== RABA2D (Ras-related protein RABA2d), Arabidopsis thaliana ==

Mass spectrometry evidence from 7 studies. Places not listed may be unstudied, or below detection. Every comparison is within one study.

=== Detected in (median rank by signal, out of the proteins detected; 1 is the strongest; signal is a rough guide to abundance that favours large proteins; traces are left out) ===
• root; no. 1700 of 7100 (4 studies, 500 to 2800)
• whole plant; no. 4400 of 8500 (2 studies, 4000 to 4700)

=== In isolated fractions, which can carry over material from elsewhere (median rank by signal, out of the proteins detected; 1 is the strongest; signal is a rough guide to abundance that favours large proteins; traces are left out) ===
• root, plasma membrane; no. 1200 of 4800 (1 study)

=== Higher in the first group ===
• Arabidopsis thaliana plants; carbon starvation vs control with carbon, in atg5 knockout: quantified only in atg5 carbon starvation (n=4)
• Arabidopsis thaliana plants; carbon starvation vs control with carbon, in atg7 knockout: 2.1× (n=4)
• Arabidopsis thaliana plants; nitrogen starvation vs control with nitrogen, in atg7 knockout: 1.6× (n=4)

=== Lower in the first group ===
• Arabidopsis thaliana plants; nitrogen starvation vs control with nitrogen, in atg5 knockout: 2× (n=4)